# PA3992 – Lytic murein transglycosylase in Pseudomonas aeruginosa

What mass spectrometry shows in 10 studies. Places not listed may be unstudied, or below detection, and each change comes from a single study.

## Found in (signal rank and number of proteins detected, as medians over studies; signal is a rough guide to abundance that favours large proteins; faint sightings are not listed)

• cultured cells (Pseudomonas aeruginosa with Pseudomonas phage WCHPA-P1)	no. 880 of 3400 (1 study)
• cultured cells	no. 1100 of 3100 (8 studies, middle half 990 to 1300)
• cultured cells (Pseudomonas aeruginosa with Pseudomonas phage phiKZ)	no. 1300 of 3000 (2 studies, 1300 to 1400)
• intracellular in epithelial cells (Pseudomonas aeruginosa with Homo sapiens)	no. 2100 of 4200 (1 study)